**Junction plakoglobin (Jup), Rattus norvegicus**

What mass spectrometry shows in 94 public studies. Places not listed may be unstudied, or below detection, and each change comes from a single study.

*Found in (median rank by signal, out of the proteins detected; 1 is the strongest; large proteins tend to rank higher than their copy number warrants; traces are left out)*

- ependymal cells  no. 59 of 1100 (1 study)
- cardiomyocyte-neuron co-culture  no. 130 of 2500 (1 study)
- tendon  no. 46 of 220 (1 study)
- skin  no. 89 of 780 (1 study)
- heart ventricle  no. 170 of 2100 (1 study)
- right atrium  no. 320 of 5700 (1 study)
- left atrium  no. 320 of 5600 (1 study)
- right ventricle  no. 260 of 3200 (2 studies, 230 to 290)
- submandibular gland  no. 370 of 4700 (1 study)
- atrial cardiomyocytes  no. 370 of 4400 (1 study)
- left ventricle  no. 460 of 5400 (1 study)
- primitive heart tube  no. 540 of 7100 (1 study)
- heart  no. 300 of 2100 (14 studies, middle half 230 to 340)
- heart left ventricle  no. 420 of 3300 (5 studies, 160 to 430)
- cardiomyocytes  no. 440 of 3500 (4 studies, 250 to 590)
- lung  no. 620 of 5100 (3 studies, 430 to 900)
- prostate  no. 570 of 3900 (1 study)
- colon  no. 450 of 1800 (1 study)
- frontal cortex  no. 890 of 6700 (1 study)
- Sertoli cells  no. 760 of 4400 (1 study)
- neurointermediate lobe of pituitary  no. 1000 of 7400 (2 studies, 920 to 1100)
- trigeminal ganglion  no. 950 of 4800 (1 study)
- glomerulus  no. 1100 of 6200 (1 study)
- INS-1 832/13 cells  no. 830 of 3200 (1 study)
- cardiac fibroblasts  no. 800 of 2800 (1 study)
- R28 cells  no. 1100 of 4200 (1 study)
- cerebrospinal fluid  no. 550 of 990 (1 study)
- liver  no. 1100 of 3300 (13 studies, middle half 950 to 1300)
- spinal cord  no. 1400 of 5500 (4 studies, 83 to 1900)
- cerebellum molecular layer  no. 1400 of 5100 (1 study)
- bone marrow mesenchymal stromal cells  no. 1800 of 7300 (1 study)
- cerebral cortex  no. 1400 of 3900 (1 study)
- heart primordium  no. 1800 of 7200 (1 study)
- cochlea  no. 1000 of 2000 (1 study)
- lateral septum  no. 1400 of 3800 (1 study)
- kidney tubules  no. 1700 of 5900 (1 study)
- cultured neuronal cells  no. 1900 of 6300 (1 study)
- cerebellar white matter  no. 1800 of 4900 (1 study)
- kidney  no. 1600 of 4000 (6 studies, 1200 to 2200)
- INS-1 cells  no. 1900 of 5000 (1 study)
- medial amygdala  no. 1800 of 4500 (1 study)
- ovary  no. 1400 of 2400 (1 study)
- brain  no. 1600 of 3300 (6 studies, 1200 to 2000)
- spleen  no. 1500 of 2600 (1 study)
- hippocampus  no. 2200 of 5600 (5 studies, 1200 to 3000)
- testis  no. 1700 of 3000 (2 studies, 1300 to 2000)
- INS-1E cells  no. 2400 of 6300 (2 studies, 880 to 3900)
- primary hepatocytes  no. 1500 of 2200 (1 study)
- medial prefrontal cortex  no. 2200 of 4500 (1 study)
- PC12 cells  no. 2000 of 3600 (1 study)
- cortical neurons  no. 2300 of 4700 (1 study)
- nucleus accumbens  no. 2700 of 5900 (2 studies, 1400 to 4000)
- spermatids  no. 2500 of 4200 (1 study)
- spermatocytes  no. 2700 of 4300 (1 study)

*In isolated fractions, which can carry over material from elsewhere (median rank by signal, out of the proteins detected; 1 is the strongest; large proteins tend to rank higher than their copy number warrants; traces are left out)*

- cardiomyocytes, membranes and myofilaments  no. 130 of 1500 (1 study)
- right ventricle, mitochondria  no. 300 of 2500 (1 study)
- frontal cortex, synaptosomes  no. 650 of 6700 (1 study)
- PC12 cells, culture medium  no. 320 of 1200 (1 study)
- liver, microsomes  no. 750 of 5400 (1 study)
- spermatids, manchette  no. 480 of 1700 (1 study)
- cultured neuronal cells, culture medium  no. 630 of 2900 (1 study)
- INS-1E cells, nucleus  no. 1300 of 9300 (1 study)

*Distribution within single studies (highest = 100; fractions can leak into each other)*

- heart 100, lung 61, liver 20, kidney 14, down to skeletal muscle 3
- lung 100, kidney 32, skeletal muscle 11, testis 10
- fractions of INS-1E cells: nucleus 100, membranes 19, whole 14, cytoplasm 1

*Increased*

- rat PC12 cells (total cell lysate); ATG5 knockout vs wild type: 2.3× (n=3)

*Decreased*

- angiotumoroids of primary rat breast tumor cells co-cultured with adipose-derived microvascular fragments in low-attachment culture vs spheroids of rat adipose-derived microvascular fragments grown in low-attachment culture; angiotumoroid (tumor cells plus microvascular fragments) vs microvascular fragment spheroid: 1.6× (n=4)
- rat INS-1E insulinoma cells; thapsigargin 200 nM (16 h) vs untreated: 1.5× (n=2)
- rat INS-1E insulinoma cells; thapsigargin 200 nM (24 h) vs untreated: 1.7× (n=2)
- membrane-enriched fraction of rat L6 myoblast cell line differentiated into myotubes; 1 day of differentiation vs undifferentiated myoblasts: 1.3× (n=3)
- membrane-enriched fraction of rat L6 myoblast cell line differentiated into myotubes; 7-day myotubes vs undifferentiated myoblasts: 1.4× (n=3)
- secreted proteins in the culture medium of rat PC12 cells; VAMP7 knockout vs wild type: 11× (n=3)

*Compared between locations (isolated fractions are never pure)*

- Rattus norvegicus brain; synaptic vesicle fraction vs synaptosome fraction: 4.7× lower (n=3)
- Rattus norvegicus; cardiac fibroblasts vs cardiomyocytes: 1.7× lower (n=3)
- Rattus norvegicus INS-1E cells; cytoplasm vs total lysate: 14× lower (n=3)
- Rattus norvegicus INS-1E cells; nucleus vs total lysate: 6.5× higher (n=3)
- Rattus norvegicus; kidney vs lung: 3.9× lower (n=8, technical repeats)
- Rattus norvegicus; tubules vs glomeruli, after ex vivo perifusion: 1.8× lower (n=3)
- Rattus norvegicus; lung vs kidney: 2.9× higher (n=4)
- Rattus norvegicus; skeletal muscle vs heart: 28× lower (n=8, technical repeats)
- Rattus norvegicus; leg muscle vs kidney: 2.4× lower (n=4)
- Rattus norvegicus; testis vs liver, both fresh frozen: 2.6× lower (n=4)
- Rattus norvegicus; testis vs kidney: 3.1× lower (n=4)